== Spn, Spinophilin, isoform J, Drosophila melanogaster [M9NFI9] ==

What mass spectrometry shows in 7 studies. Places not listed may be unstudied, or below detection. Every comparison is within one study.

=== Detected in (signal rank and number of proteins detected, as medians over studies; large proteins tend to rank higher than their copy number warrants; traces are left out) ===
• head  #1200 of 5800 (2 studies, 780 to 1500)
• prepupa  #1800 of 6900 (1 study)
• larva  #2100 of 5000 (1 study)
• testis  #2400 of 5700 (1 study)

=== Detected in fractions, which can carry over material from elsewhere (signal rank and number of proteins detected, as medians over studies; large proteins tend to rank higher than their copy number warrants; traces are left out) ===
• Kc167 cells, nucleus  #950 of 3600 (1 study)
• S2 cells, lipid droplets  #1200 of 4100 (1 study)

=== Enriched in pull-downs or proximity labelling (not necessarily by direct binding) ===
• anti-BRP immunoprecipitation vs IgG control [immunoprecipitates from synaptosome preparations of adult Drosophila melanogaster heads]: 33× (n=4)